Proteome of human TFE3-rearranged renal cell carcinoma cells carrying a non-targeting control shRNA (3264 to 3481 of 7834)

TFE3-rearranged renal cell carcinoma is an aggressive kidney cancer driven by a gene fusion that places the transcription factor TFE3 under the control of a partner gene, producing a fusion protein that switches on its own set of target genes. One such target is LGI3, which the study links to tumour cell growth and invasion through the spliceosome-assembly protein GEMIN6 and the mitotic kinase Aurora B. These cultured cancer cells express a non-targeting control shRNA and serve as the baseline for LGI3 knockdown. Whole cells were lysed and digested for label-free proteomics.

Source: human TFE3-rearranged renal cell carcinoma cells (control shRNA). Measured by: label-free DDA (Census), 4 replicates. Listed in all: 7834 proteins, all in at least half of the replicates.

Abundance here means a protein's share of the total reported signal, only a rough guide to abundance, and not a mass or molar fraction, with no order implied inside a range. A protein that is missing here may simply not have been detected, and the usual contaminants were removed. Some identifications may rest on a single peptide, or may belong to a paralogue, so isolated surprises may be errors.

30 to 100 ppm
- ABLIM1 Actin-binding LIM protein 1
- AK1 Adenylate kinase isoenzyme 1
- AMOTL2 Angiomotin-like protein 2
- ANAPC1 Anaphase-promoting complex subunit 1
- ANKRD27 Ankyrin repeat domain-containing protein 27
- ARL15 ADP-ribosylation factor-like protein 15
- ARMC1 Armadillo repeat-containing protein 1
- ARMCX2 Armadillo repeat-containing X-linked protein 2
- ARPC3 Actin-related protein 2/3 complex subunit 3
- ATP6AP1 V-type proton ATPase subunit S1
- AUP1 Lipid droplet-regulating VLDL assembly factor AUP1
- BACH1 Transcription regulator protein BACH1
- BANF1 Barrier-to-autointegration factor
- BAZ2B Bromodomain adjacent to zinc finger domain protein 2B
- BCL2L1 Bcl-2-like protein 1
- BLM RecQ-like DNA helicase BLM
- BSDC1 BSD domain-containing protein 1
- BUB1B Mitotic checkpoint serine/threonine-protein kinase BUB1 beta
- BUD13 BUD13 homolog
- CBFB Core-binding factor subunit beta
- CBL E3 ubiquitin-protein ligase CBL
- CC2D2A Coiled-coil and C2 domain-containing protein 2A
- CCDC86 Coiled-coil domain-containing protein 86
- CD40 Tumor necrosis factor receptor superfamily member 5
- CD46 Membrane cofactor protein
- CDCA2 Cell division cycle-associated protein 2
- CDH13 Cadherin-13
- CDKAL1 Threonylcarbamoyladenosine tRNA methylthiotransferase
- CEBPB CCAAT/enhancer-binding protein beta
- CHD9 Chromodomain-helicase-DNA-binding protein 9
- CIRBP Cold-inducible RNA-binding protein
- CLEC16A Protein CLEC16A
- CNOT3 CCR4-NOT transcription complex subunit 3
- COL4A1 Collagen alpha-1(IV) chain
- COL6A1 Collagen alpha-1(VI) chain
- CPSF2 Cleavage and polyadenylation specificity factor subunit 2
- CREB1 Cyclic AMP-responsive element-binding protein 1
- CRKL Crk-like protein
- CRMP1 Dihydropyrimidinase-related protein 1
- CWC25 Pre-mRNA-splicing factor CWC25 homolog
- DCBLD2 Discoidin, CUB and LCCL domain-containing protein 2
- DDX56 Probable ATP-dependent RNA helicase DDX56
- DDX6 Probable ATP-dependent RNA helicase DDX6
- DHRS13 Dehydrogenase/reductase SDR family member 13
- DLGAP4 Disks large-associated protein 4
- DNAJB2 DnaJ homolog subfamily B member 2
- DNAJC21 DnaJ homolog subfamily C member 21
- DNAJC5 DnaJ homolog subfamily C member 5
- DUS2 tRNA-dihydrouridine(20) synthase [NAD(P)+]-like
- ECSIT Evolutionarily conserved signaling intermediate in Toll pathway, mitochondrial
- EDRF1 Erythroid differentiation-related factor 1
- EIF2B4 Translation initiation factor eIF2B subunit delta
- ELP1 Elongator complex protein 1
- ENSA Alpha-endosulfine
- EPHA5 Ephrin type-A receptor 5
- EPHA7 Ephrin type-A receptor 7
- EPHB1 Ephrin type-B receptor 1
- FAM120B Constitutive coactivator of peroxisome proliferator-activated receptor gamma
- FBLL1 RNA 2'-O-methyltransferase FBLL1
- FNBP1 Formin-binding protein 1
- FOXO3 Forkhead box protein O3
- FZD6 Frizzled-6
- GALNT1 Polypeptide N-acetylgalactosaminyltransferase 1
- GFPT2 Glutamine--fructose-6-phosphate aminotransferase [isomerizing] 2
- GNA12 Guanine nucleotide-binding protein subunit alpha-12
- GOLGA1 Golgin subfamily A member 1
- GOLGA7 Golgin subfamily A member 7
- GPALPP1 GPALPP motifs-containing protein 1
- GSPT2 Eukaryotic peptide chain release factor GTP-binding subunit ERF3B
- GTF3C5 General transcription factor 3C polypeptide 5
- HMGN5 High mobility group nucleosome-binding domain-containing protein 5
- HPCA Neuron-specific calcium-binding protein hippocalcin
- HSDL1 Inactive hydroxysteroid dehydrogenase-like protein 1
- HTT Huntingtin
- IPO4 Importin-4
- IST1 IST1 homolog
- KDM2B Lysine-specific demethylase 2B
- KGD4 Alpha-ketoglutarate dehydrogenase component 4
- KIAA1143 Uncharacterized protein KIAA1143
- KIAA2013 Uncharacterized protein KIAA2013
- KIF11 Kinesin-like protein KIF11
- KRAS GTPase KRas
- LAMA3 Laminin subunit alpha-3
- LLGL1 Lethal(2) giant larvae protein homolog 1
- LMAN2L VIP36-like protein
- LMF2 Lipase maturation factor 2
- LRRC8A Volume-regulated anion channel subunit LRRC8A
- LRWD1 Leucine-rich repeat and WD repeat-containing protein 1
- LYAR Cell growth-regulating nucleolar protein
- LZTS3 Leucine zipper putative tumor suppressor 3
- MAP7D2 MAP7 domain-containing protein 2
- MAST1 Microtubule-associated serine/threonine-protein kinase 1
- MBNL3 Muscleblind-like protein 3
- MED16 Mediator of RNA polymerase II transcription subunit 16
- METAP2 Methionine aminopeptidase 2
- MGST2 Microsomal glutathione S-transferase 2
- MNAT1 CDK-activating kinase assembly factor MAT1
- MPP1 55 kDa erythrocyte membrane protein
- MRPL18 Large ribosomal subunit protein uL18m
- MRPL3 Large ribosomal subunit protein uL3m
- MRPL53 Large ribosomal subunit protein mL53
- MRPS17 Small ribosomal subunit protein uS17m
- MRPS31 Small ribosomal subunit protein mS31
- MRTFB Myocardin-related transcription factor B
- MTCL3 Microtubule cross-linking factor 3
- NAA10 N-alpha-acetyltransferase 10
- NARS2 Asparaginyl-tRNA synthetase
- NCOA3 Nuclear receptor coactivator 3
- NDC80 Kinetochore protein NDC80 homolog
- NDUFA11 NADH dehydrogenase [ubiquinone] 1 alpha subcomplex subunit 11
- NDUFS7 NADH dehydrogenase [ubiquinone] iron-sulfur protein 7, mitochondrial
- NEDD4 E3 ubiquitin-protein ligase NEDD4
- NID1 Nidogen-1
- NOL10 Nucleolar protein 10
- NQO1 NAD(P)H dehydrogenase [quinone] 1
- NRDE2 Nuclear exosome regulator NRDE2
- NSUN4 5-cytosine rRNA methyltransferase NSUN4
- NT5C3A Cytosolic 5'-nucleotidase 3A
- NTPCR Cancer-related nucleoside-triphosphatase
- NUDCD1 NudC domain-containing protein 1
- OAS3 2'-5'-oligoadenylate synthase 3
- OSMR Oncostatin-M-specific receptor subunit beta
- PAIP1 Polyadenylate-binding protein-interacting protein 1
- PARP4 Protein mono-ADP-ribosyltransferase PARP4
- PAXBP1 PAX3- and PAX7-binding protein 1
- PC Pyruvate carboxylase, mitochondrial
- PDCD4 Programmed cell death protein 4
- PDCD6 Programmed cell death protein 6
- PDLIM5 PDZ and LIM domain protein 5
- PFDN4 Prefoldin subunit 4
- PHF12 PHD finger protein 12
- PIK3R1 Phosphatidylinositol 3-kinase regulatory subunit alpha
- PIP5K1A Phosphatidylinositol 4-phosphate 5-kinase type-1 alpha
- PIPSL Putative PIP5K1A and PSMD4-like protein
- POFUT1 GDP-fucose protein O-fucosyltransferase 1
- POLR2G DNA-directed RNA polymerase II subunit RPB7
- POM121C Nuclear envelope pore membrane protein POM 121C
- PPAN Suppressor of SWI4 1 homolog
- PPP3CA Protein phosphatase 3 catalytic subunit alpha
- PPP4R2 Serine/threonine-protein phosphatase 4 regulatory subunit 2
- PSMD5 26S proteasome non-ATPase regulatory subunit 5
- PTMS Parathymosin
- PTPN1 Tyrosine-protein phosphatase non-receptor type 1
- QPRT Nicotinate-nucleotide pyrophosphorylase [carboxylating]
- RBL2 Retinoblastoma-like protein 2
- RBMS1 RNA-binding motif, single-stranded-interacting protein 1
- RCL1 RNA 3'-terminal phosphate cyclase-like protein
- RELL1 RELT-like protein 1
- RHOT1 Mitochondrial Rho GTPase 1
- RICTOR Rapamycin-insensitive companion of mTOR
- RPA2 Replication protein A 32 kDa subunit
- RPRD1A Regulation of nuclear pre-mRNA domain-containing protein 1A
- RRAGC Ras-related GTP-binding protein C
- RSL24D1 Probable ribosome biogenesis protein RLP24
- RUFY3 Protein RUFY3
- SCLY Selenocysteine lyase
- SCYL2 SCY1-like protein 2
- SDHAF2 Succinate dehydrogenase assembly factor 2, mitochondrial
- SECISBP2L Selenocysteine insertion sequence-binding protein 2-like
- SERPINB9 Serpin B9
- SH2D4A SH2 domain-containing protein 4A
- SIX5 Homeobox protein SIX5
- SLAIN2 SLAIN motif-containing protein 2
- SLC20A1 Sodium-dependent phosphate transporter 1
- SLC25A10 Mitochondrial dicarboxylate carrier
- SLCO4A1 Solute carrier organic anion transporter family member 4A1
- SLFN5 Schlafen family member 5
- SMARCAD1 SWI/SNF-related matrix-associated actin-dependent regulator of chromatin subfamily A containing DEAD/H box 1
- SMARCB1 SWI/SNF-related matrix-associated actin-dependent regulator of chromatin subfamily B member 1
- SMARCD2 SWI/SNF-related matrix-associated actin-dependent regulator of chromatin subfamily D member 2
- SRGAP1 SLIT-ROBO Rho GTPase-activating protein 1
- SSH2 Protein phosphatase Slingshot homolog 2
- STAT5B Signal transducer and activator of transcription 5B
- SYTL2 Synaptotagmin-like protein 2
- TAF2 Transcription initiation factor TFIID subunit 2
- TAOK1 Serine/threonine-protein kinase TAO1
- TAOK3 Serine/threonine-protein kinase TAO3
- TBC1D2 TBC1 domain family member 2A
- TBC1D9B TBC1 domain family member 9B
- TBRG4 FAST kinase domain-containing protein 4
- TCEAL1 Transcription elongation factor A protein-like 1
- TCEAL4 Transcription elongation factor A protein-like 4
- TECR Very-long-chain enoyl-CoA reductase
- TFE3 Transcription factor E3
- THOC6 THO complex subunit 6
- TMEM38B Trimeric intracellular cation channel type B
- TNC Tenascin
- TNS3 Tensin-3
- TOR4A Torsin-4A
- TRAF2 TNF receptor-associated factor 2
- TRAM2 Translocating chain-associated membrane protein 2
- TSPAN6 Tetraspanin-6
- UBAP2 Ubiquitin-associated protein 2
- UBE2L3 Ubiquitin-conjugating enzyme E2 L3
- UBE2V2 Ubiquitin-conjugating enzyme E2 variant 2
- UFD1 Ubiquitin recognition factor in ER-associated degradation protein 1
- UNK RING finger protein unkempt homolog
- UPF3B Regulator of nonsense transcripts 3B
- URI1 Unconventional prefoldin RPB5 interactor 1
- UXS1 UDP-glucuronic acid decarboxylase 1
- VPS11 Vacuolar protein sorting-associated protein 11 homolog
- WDR4 tRNA (guanine-N(7)-)-methyltransferase non-catalytic subunit WDR4
- WDR5 WD repeat-containing protein 5
- WDR74 WD repeat-containing protein 74
- WDR75 WD repeat-containing protein 75
- WRNIP1 ATPase WRNIP1
- XPNPEP1 Xaa-Pro aminopeptidase 1
- XPO4 Exportin-4
- XRCC1 DNA repair protein XRCC1
- YIF1A Protein YIF1A
- YIPF3 Protein YIPF3
- ZBTB17 Zinc finger and BTB domain-containing protein 17
- ZBTB21 Zinc finger and BTB domain-containing protein 21
- ZFP64 Zinc finger protein 64
- ZNF217 Zinc finger protein 217
- ZNF280C Zinc finger protein 280C
- ZNF644 Zinc finger protein 644
- ZNHIT6 Box C/D snoRNA protein 1